Title: STB2, Protein STB2, Saccharomyces cerevisiae [P46679]

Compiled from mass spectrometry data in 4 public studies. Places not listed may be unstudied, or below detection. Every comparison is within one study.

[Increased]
- oleate vs glucose as carbon source — whole cells of Saccharomyces cerevisiae strain BY4741 — 1.7x (n=4)

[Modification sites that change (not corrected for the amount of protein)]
- S29 phosphorylation (P46679): rapamycin for 1 h vs untreated, in npr1 deletion cells — Saccharomyces cerevisiae cells grown in synthetic dextrose complete medium — 1.8x higher (n=3)
- S594 phosphorylation (P46679): 8 days of starvation vs exponential growth, both untreated — Saccharomyces cerevisiae cells grown in SD medium — 7.5x higher (n=3)
- S594 phosphorylation (P46679): starvation vs exponential growth — Saccharomyces cerevisiae BY4741 cells — 6.4x higher (n=2)
- S625 phosphorylation (P46679): rapamycin for 1 h vs untreated, in npr1 deletion cells — Saccharomyces cerevisiae cells grown in synthetic dextrose complete medium — 1.6x higher (n=3)
- T547 phosphorylation (P46679): starvation vs exponential growth — Saccharomyces cerevisiae BY4741 cells — 2.7x higher (n=2)